Vacuolar ATPase assembly integral membrane protein VMA21 (VMA21) in Bos taurus

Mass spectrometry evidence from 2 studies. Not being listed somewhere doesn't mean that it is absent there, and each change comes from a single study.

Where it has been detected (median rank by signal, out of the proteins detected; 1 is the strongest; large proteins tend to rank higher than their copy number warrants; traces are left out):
- myoblasts — no. 2500 of 4800 (1 study)
- testis — no. 2700 of 4400 (1 study)

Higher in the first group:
- conventional differentiation medium vs undifferentiated myoblasts in myoblast medium, in primary bovine myoblast lines derived from skeletal muscle and expanded in culture: 1.7× (n=2)